Oryza sativa MFP1 attachment factor 1 (LOC_Os03g11060)

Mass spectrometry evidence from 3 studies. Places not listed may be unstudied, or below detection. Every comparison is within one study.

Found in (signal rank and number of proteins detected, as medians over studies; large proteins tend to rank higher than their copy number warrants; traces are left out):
leaf | no. 800 of 2200 (2 studies, 520 to 1100)
shoot (Oryza sativa with Rhizoctonia solani) | no. 2300 of 4300 (1 study)
shoot | no. 2400 of 4300 (1 study)